I79_024941 Calmodulin, Cricetulus griseus

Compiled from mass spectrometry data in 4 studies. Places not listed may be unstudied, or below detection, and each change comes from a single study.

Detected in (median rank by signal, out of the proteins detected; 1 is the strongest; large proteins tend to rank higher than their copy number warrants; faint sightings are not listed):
  CHO-K1 cells | no. 680 of 5000 (2 studies, 200 to 1200)
  V79 cells | no. 1300 of 2200 (1 study)
  CHO-K1GS cells | no. 2100 of 4700 (1 study)

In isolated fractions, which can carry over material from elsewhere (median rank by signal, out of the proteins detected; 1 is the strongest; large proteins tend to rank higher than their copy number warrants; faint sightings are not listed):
  CHO cells, subcellular fractions pooled | no. 260 of 4600 (1 study)

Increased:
  stationary phase (168 h) vs exponential growth phase (96 h), in non-antibody-producing CHO-K1GS cells grown in shake-flask culture: 1.9x (n=4)